Title: Npcd, Neuronal pentraxin chromo domain in Mus musculus [F8VQB8]

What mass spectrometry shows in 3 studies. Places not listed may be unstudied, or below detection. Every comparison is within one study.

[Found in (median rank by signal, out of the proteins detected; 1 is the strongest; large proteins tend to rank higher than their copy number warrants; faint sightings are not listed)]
• striatum  #3600 of 7800 (1 study)
• MIN6 cells  #4300 of 8300 (1 study)

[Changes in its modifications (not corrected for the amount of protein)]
• S107 phosphorylation (F8VQB8): pilocarpine-induced status epilepticus vs mock treatment, both 4 h after, diazepam given to both, in hippocampus of adult male C57BL/6N mice: 1.3× lower (n=4)